ykoM (Uncharacterized HTH-type transcriptional regulator YkoM) in Bacillus subtilis

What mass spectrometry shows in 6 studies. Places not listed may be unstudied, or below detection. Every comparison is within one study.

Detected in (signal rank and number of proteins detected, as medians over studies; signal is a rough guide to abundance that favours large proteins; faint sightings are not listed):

• cultured cells — #850 of 1800 (4 studies, 520 to 1400)
• pellicle biofilm — #1600 of 2500 (1 study)

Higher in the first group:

• 3% ethanol (60 min) vs untreated — Bacillus subtilis PY79 wild-type cells — 3.3-fold (n=3)
• 3% ethanol (60 min) vs untreated, in stressosome deletion strain — Bacillus subtilis PY79 cells with clean deletion of rsbRA-rsbS and all other stressosome components — 5.7-fold (n=3)
• 3% ethanol (60 min) vs untreated, in rsbRA/rsbS stop-codon strain — Bacillus subtilis PY79 cells with stop codons in rsbRA and rsbS and deletion of other stressosome components — 1.5-fold (n=3)
• 60 min at 54 °C vs before heat shock, wild type — Bacillus subtilis cultures grown in LB medium at 37 °C — 6.3-fold (n=3)
• transition phase vs late exponential phase, wild type — Bacillus subtilis 168 cells grown in LB — 2.1-fold (n=4)
• transition phase vs late exponential phase, ymcA deletion — Bacillus subtilis 168 cells grown in LB — 1.8-fold (n=4)
• transition phase vs late exponential phase, (p)ppGpp0 ymcA double mutant — Bacillus subtilis 168 cells grown in LB — 2.4-fold (n=4)

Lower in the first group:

• ymcA deletion vs (p)ppGpp0 parent, late exponential phase — Bacillus subtilis 168 cells grown in LB — 3.8-fold (n=4)